Title: PMIX (Plasmepsin IX) in Plasmodium falciparum [Q8ILG2]

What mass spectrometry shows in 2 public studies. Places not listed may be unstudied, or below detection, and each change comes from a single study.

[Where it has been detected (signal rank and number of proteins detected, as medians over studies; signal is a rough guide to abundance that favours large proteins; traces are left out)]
gametocytes [rank 2300 of 3500 (2 studies, 1400 to 3200)]
cultured cells [rank 2700 of 4100 (1 study)]

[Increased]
GID2 knockout vs wild type — Plasmodium falciparum parasites in cultured human red blood cells, whole cell lysate — 1.6x (n=5)